Imidazole glycerol phosphate synthase hisHF (LOC_Os03g15120), Oryza sativa

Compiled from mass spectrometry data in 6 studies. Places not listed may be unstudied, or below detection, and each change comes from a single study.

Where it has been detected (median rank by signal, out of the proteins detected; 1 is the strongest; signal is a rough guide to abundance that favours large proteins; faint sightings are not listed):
* leaf (Oryza sativa with Magnaporthe oryzae) | #940 of 2300 (1 study)
* anther | #960 of 1600 (1 study)
* seedling | #1600 of 4200 (1 study)
* leaf | #2100 of 6200 (3 studies, 1400 to 2600)
* shoot (Oryza sativa with Rhizoctonia solani) | #2500 of 4300 (1 study)
* shoot | #2600 of 4300 (1 study)